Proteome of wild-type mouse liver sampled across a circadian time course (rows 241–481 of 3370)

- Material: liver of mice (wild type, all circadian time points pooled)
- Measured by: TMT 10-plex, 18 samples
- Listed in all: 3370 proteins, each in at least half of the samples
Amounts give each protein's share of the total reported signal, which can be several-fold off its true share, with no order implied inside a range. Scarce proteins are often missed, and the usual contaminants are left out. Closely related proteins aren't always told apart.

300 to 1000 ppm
- Arylacetamide deacetylase (Aadac)
- Kynurenine/alpha-aminoadipate aminotransferase, mitochondrial (Aadat)
- Bile salt export pump (Abcb11)
- ATP-binding cassette sub-family C member 2 (Abcc2)
- Acyl-CoA dehydrogenase family member 11 (Acad11)
- Isobutyryl-CoA dehydrogenase, mitochondrial (Acad8)
- ATP-citrate synthase (Acly)
- Acyl-coenzyme A thioesterase 13 (Acot13)
- Peroxisomal acyl-coenzyme A oxidase 2 (Acox2)
- Acyl-coenzyme A synthetase ACSM5, mitochondrial (Acsm5)
- Alpha-actinin-4 (Actn4)
- Adenosine kinase (Adk)
- Guanidino acid hydrolase, mitochondrial (Agmat)
- Alanine--glyoxylate aminotransferase (Agxt)
- Aflatoxin B1 aldehyde reductase member 2 (Akr7a2)
- CD166 antigen (Alcam)
- Aldehyde dehydrogenase 1A1 (Aldh1a1)
- Aldehyde dehydrogenase X, mitochondrial (Aldh1b1)
- Succinate-semialdehyde dehydrogenase, mitochondrial (Aldh5a1)
- 4-trimethylaminobutyraldehyde dehydrogenase (Aldh9a1)
- Amacr protein (Amacr)
- Aminopeptidase N (Anpep)
- Annexin A2 (Anxa2)
- AP-2 complex subunit alpha-2 (Ap2a2)
- Asialoglycoprotein receptor 1 (Asgr1)
- ATPase family AAA domain-containing protein 3A (Atad3a)
- Sodium/potassium-transporting ATPase subunit beta-1 (Atp1b1)
- Sarcoplasmic/endoplasmic reticulum calcium ATPase 2 (Atp2a2)
- 2-oxoisovalerate dehydrogenase subunit alpha, mitochondrial (Bckdha)
- Carbonic anhydrase 3 (Ca3)
- T-complex protein 1 subunit beta (Cct2)
- T-complex protein 1 subunit gamma (Cct3)
- T-complex protein 1 subunit delta (Cct4)
- T-complex protein 1 subunit epsilon (Cct5)
- T-complex protein 1 subunit zeta (Cct6a)
- T-complex protein 1 subunit theta (Cct8)
- Clathrin light chain A (Clta)
- Citramalyl-CoA lyase, mitochondrial (Clybl)
- Collagen alpha-2(VI) chain (Col6a2)
- Catechol O-methyltransferase (Comt)
- Atypical kinase COQ8A, mitochondrial (Coq8a)
- Ubiquinone biosynthesis protein COQ9, mitochondrial (Coq9)
- Cytochrome c oxidase subunit 2 (COX2)
- Cytochrome c oxidase subunit 6C (Cox6c)
- Cytochrome c oxidase subunit 7C, mitochondrial (Cox7c)
- Carnitine O-palmitoyltransferase 1, liver isoform (Cpt1a)
- Citrate synthase, mitochondrial (Cs)
- Catenin alpha-1 (Ctnna1)
- Catenin delta-1 (Ctnnd1)
- Cytochrome b5 (Cyb5a)
- Cytochrome b5 type B (Cyb5b)
- Cytochrome c1, heme protein, mitochondrial (Cyc1)
- Cytochrome c, somatic (Cycs)
- Sterol 26-hydroxylase, mitochondrial (Cyp27a1)
- Cytochrome P450 2A5 (Cyp2a5/Cyp2a4)
- Cytochrome P450 2C44 (Cyp2c23)
- Cytochrome P450 2C50 (Cyp2c50)
- Cytochrome P450 2C70 (Cyp2c70)
- Cytochrome P450 2D9 (Cyp2d9)
- Acyl-CoA-binding protein (Dbi)
- Dolichyl-diphosphooligosaccharide--protein glycosyltransferase 48 kDa subunit (Ddost)
- ATP-dependent RNA helicase DDX3X (Ddx3x/D1Pas1)
- Probable ATP-dependent RNA helicase DDX5 (Ddx5)
- Peroxisomal 2,4-dienoyl-CoA reductase [(3E)-enoyl-CoA-producing] (Decr2)
- Dehydrogenase/reductase SDR family member 1 (Dhrs1)
- Cytoplasmic dynein 1 heavy chain 1 (Dync1h1)
- Enoyl-CoA hydratase domain-containing protein 3, mitochondrial (Echdc3)
- Elongation factor 1-beta (Eef1b)
- Elongation factor 2 (Eef2)
- Epidermal growth factor receptor (Egfr)
- Eukaryotic initiation factor 4A-I (Eif4a1)
- Alpha-enolase (Eno1)
- Glutamyl aminopeptidase (Enpep)
- Ectonucleoside triphosphate diphosphohydrolase 5 (Entpd5)
- Bifunctional epoxide hydrolase 2 (Ephx2)
- Bifunctional glutamate/proline--tRNA ligase (Eprs1)
- Endoplasmic reticulum aminopeptidase 1 (Erap1)
- Endoplasmic reticulum resident protein 44 (Erp44)
- Prothrombin (F2)
- Adrenodoxin, mitochondrial (Fdx1)
- Ferrochelatase, mitochondrial (Fech)
- Fibrinogen alpha chain (Fga)
- Fibrinogen beta chain (Fgb)
- Fibrinogen gamma chain (Fgg)
- Peptidyl-prolyl cis-trans isomerase FKBP2 (Fkbp2)
- Flavin-containing monooxygenase 1 (Fmo1)
- Formimidoyltransferase-cyclodeaminase (Ftcd)
- Glutaryl-CoA dehydrogenase, mitochondrial (Gcdh)
- Glycine dehydrogenase (decarboxylating), mitochondrial (Gldc)
- Glutaminase liver isoform, mitochondrial (Gls2)
- Glutamine synthetase (Glul)
- Glycine N-acyltransferase-like protein (Gm4952)
- Glycine N-methyltransferase (Gnmt)
- Glycerol-3-phosphate dehydrogenase [NAD(+)], cytoplasmic (Gpd1)
- Alanine aminotransferase 2 (Gpt2)
- Glutathione peroxidase 1 (Gpx1)
- GrpE protein homolog 1, mitochondrial (Grpel1)
- Glutathione S-transferase A3 (Gsta3)
- Glutathione S-transferase kappa 1 (Gstk1)
- Beta-glucuronidase (Gusb)
- Glycogen [starch] synthase, liver (Gys2)
- Histone H1.4 (H1-4)
- Histone H3.3 (H3-3a/H3-5)
- 2-hydroxyacyl-CoA lyase 1 (Hacl1)
- Beta-globin (Hbbt1)
- Hydroxymethylglutaryl-CoA lyase, mitochondrial (Hmgcl)
- Histamine N-methyltransferase (Hnmt)
- Heterogeneous nuclear ribonucleoproteins A2/B1 (Hnrnpa2b1)
- Heterogeneous nuclear ribonucleoprotein A3 (Hnrnpa3)
- Heterogeneous nuclear ribonucleoprotein K (Hnrnpk)
- Heterogeneous nuclear ribonucleoprotein M (Hnrnpm)
- 4-hydroxy-2-oxoglutarate aldolase, mitochondrial (Hoga1)
- Hemopexin (Hpx)
- 3-hydroxyacyl-CoA dehydrogenase type-2 (Hsd17b10)
- Estradiol 17-beta-dehydrogenase 2 (Hsd17b2)
- NADPH-dependent 3-keto-steroid reductase Hsd3b5 (Hsd3b5)
- Basement membrane-specific heparan sulfate proteoglycan core protein (Hspg2)
- Isocitrate dehydrogenase [NAD] subunit alpha, mitochondrial (Idh3a)
- Integrin beta-1 (Itgb1)
- Inter-alpha-trypsin inhibitor heavy chain H2 (Itih2)
- Glycine N-acyltransferase-like protein Keg1 (Keg1)
- Kynurenine 3-monooxygenase (Kmo)
- Serine beta-lactamase-like protein LACTB, mitochondrial (Lactb)
- Probable D-lactate dehydrogenase, mitochondrial (Ldhd)
- Mitochondrial proton/calcium exchanger protein (Letm1)
- LIM domain and actin-binding protein 1 (Lima1)
- Lamin-B1 (Lmnb1)
- Lamin-B2 (Lmnb2)
- Alpha-2-macroglobulin receptor-associated protein (Lrpap1)
- Alpha-mannosidase 2 (Man2a1)
- Methylcrotonoyl-CoA carboxylase subunit alpha, mitochondrial (Mccc1)
- Methylcrotonoyl-CoA carboxylase beta chain, mitochondrial (Mccc2)
- Malate dehydrogenase, cytoplasmic (Mdh1)
- Transport and Golgi organization protein 1 homolog (Mia3)
- Mannosyl-oligosaccharide glucosidase (Mogs)
- Mitochondrial pyruvate carrier 1 (Mpc1)
- 3-mercaptopyruvate sulfurtransferase (Mpst)
- Moesin (Msn)
- Mitochondrial amidoxime reducing component 2 (Mtarc2)
- Mitochondrial carrier homolog 2 (Mtch2)
- Major urinary protein 3 (Mup3)
- Major vault protein (Mvp)
- Myosin regulatory light chain 12B (Myl12b)
- Unconventional myosin-Ib (Myo1b)
- NAD kinase 2, mitochondrial (Nadk2)
- Nucleolin (Ncl)
- NADH dehydrogenase [ubiquinone] 1 alpha subcomplex subunit 10, mitochondrial (Ndufa10)
- NADH dehydrogenase [ubiquinone] 1 alpha subcomplex subunit 12 (Ndufa12)
- NADH dehydrogenase [ubiquinone] 1 alpha subcomplex subunit 6 (Ndufa6)
- NADH dehydrogenase [ubiquinone] 1 beta subcomplex subunit 10 (Ndufb10)
- NADH dehydrogenase [ubiquinone] iron-sulfur protein 2, mitochondrial (Ndufs2)
- NADH dehydrogenase [ubiquinone] iron-sulfur protein 3, mitochondrial (Ndufs3)
- NADH dehydrogenase [ubiquinone] flavoprotein 2, mitochondrial (Ndufv2)
- Nucleoside diphosphate kinase B (Nme2)
- BOS complex subunit NOMO1 (Nomo1)
- Nucleobindin-1 (Nucb1)
- Peroxisomal coenzyme A diphosphatase NUDT7 (Nudt7)
- Dynamin-like GTPase OPA1, mitochondrial (Opa1)
- Polyadenylate-binding protein 1 (Pabpc1)
- Phenylalanine-4-hydroxylase (Pah)
- Propionyl-CoA carboxylase beta chain, mitochondrial (Pccb)
- Pyruvate dehydrogenase E1 component subunit alpha, somatic form, mitochondrial (Pdha1)
- Peroxisomal trans-2-enoyl-CoA reductase (Pecr)
- Phosphoglycerate kinase 1 (Pgk1)
- Membrane-associated progesterone receptor component 1 (Pgrmc1)
- Peroxisomal sarcosine oxidase (Pipox)
- Pyruvate kinase PKLR (Pklr)
- Peptidyl-prolyl cis-trans isomerase A (Ppia)
- Thioredoxin-dependent peroxide reductase, mitochondrial (Prdx3)
- Peroxiredoxin-4 (Prdx4)
- Peroxiredoxin-5, mitochondrial (Prdx5)
- Proline dehydrogenase 1, mitochondrial (Prodh)
- Hydroxyproline dehydrogenase (Prodh2)
- Sulfated glycoprotein 1 (Psap)
- Glycogen phosphorylase, liver form (Pygl)
- Ras-related protein Rab-1A (Rab1a)
- Small ribosomal subunit protein RACK1 (Rack1)
- 2-iminobutanoate/2-iminopropanoate deaminase (Rida)
- Large ribosomal subunit protein uL16 (Rpl10/Rpl10l)
- Large ribosomal subunit protein uL5 (Rpl11)
- Large ribosomal subunit protein eL15 (Rpl15)
- Large ribosomal subunit protein eL21 (Rpl21)
- Large ribosomal subunit protein uL23 (Rpl23a)
- Large ribosomal subunit protein eL24 (Rpl24)
- Large ribosomal subunit protein uL24 (Rpl26)
- Large ribosomal subunit protein eL28 (Rpl28)
- Large ribosomal subunit protein eL32 (Rpl32)
- Large ribosomal subunit protein eL33 (Rpl35a)
- Large ribosomal subunit protein uL4 (Rpl4)
- Large ribosomal subunit protein uL30 (Rpl7)
- Large ribosomal subunit protein eL8 (Rpl7a)
- Large ribosomal subunit protein uL2 (Rpl8)
- Large ribosomal subunit protein uL6 (Rpl9)
- Large ribosomal subunit protein uL10 (Rplp0)
- Small ribosomal subunit protein uS17 (Rps11)
- Small ribosomal subunit protein eS12 (Rps12)
- Small ribosomal subunit protein uS15 (Rps13)
- Small ribosomal subunit protein uS8 (Rps15a)
- Small ribosomal subunit protein uS9 (Rps16)
- Small ribosomal subunit protein uS13 (Rps18)
- Small ribosomal subunit protein eS19 (Rps19)
- Small ribosomal subunit protein uS5 (Rps2)
- Small ribosomal subunit protein uS12 (Rps23)
- Small ribosomal subunit protein eS6 (Rps6)
- Small ribosomal subunit protein eS8 (Rps8)
- Small ribosomal subunit protein uS4 (Rps9)
- Small ribosomal subunit protein uS2 (Rpsa)
- Methanethiol oxidase (Selenbp2)
- Tricarboxylate transport protein, mitochondrial (Slc25a1)
- Mitochondrial carnitine/acylcarnitine carrier protein (Slc25a20)
- Solute carrier family 2, facilitated glucose transporter member 2 (Slc2a2)
- Solute carrier organic anion transporter family member 1A1 (Slco1a1)
- Sorbitol dehydrogenase (Sord)
- Spectrin beta chain (Sptbn2)
- Serine palmitoyltransferase 2 (Sptlc2)
- Dolichyl-diphosphooligosaccharide--protein glycosyltransferase subunit STT3A (Stt3a)
- T-complex protein 1 subunit alpha (Tcp1)
- Triokinase/FMN cyclase (Tkfc)
- Transketolase (Tkt)
- Transmembrane emp24 domain-containing protein 10 (Tmed10)
- Mitochondrial import receptor subunit TOM70 (Tomm70)
- Triosephosphate isomerase (Tpi1)
- Heat shock protein 75 kDa, mitochondrial (Trap1)
- Transthyretin (Ttr)
- Tubulin alpha-1C chain (Tuba1c/Tuba8)
- Tubulin beta-4B chain (Tubb4b/Tubb4a)
- Elongation factor Tu, mitochondrial (Tufm)
- Thioredoxin domain-containing protein 5 (Txndc5)
- Thioredoxin reductase 2, mitochondrial (Txnrd2)
- UDP-glucose:glycoprotein glucosyltransferase 1 (Uggt1)
- UTP--glucose-1-phosphate uridylyltransferase (Ugp2)
- UDP-glucuronosyltransferase (Ugt2b34)
- UDP-glucuronosyltransferase (Ugt2b36)
- UDP-glucuronosyltransferase 3A2 (Ugt3a2)
- Cytochrome b-c1 complex subunit 8 (Uqcrq)
- Vesicle-associated membrane protein-associated protein A (Vapa)
- Vinculin (Vcl)
- Transitional endoplasmic reticulum ATPase (Vcp)
- Non-selective voltage-gated ion channel VDAC2 (Vdac2)
- Non-selective voltage-gated ion channel VDAC3 (Vdac3)
- von Willebrand factor A domain-containing protein 8 (Vwa8)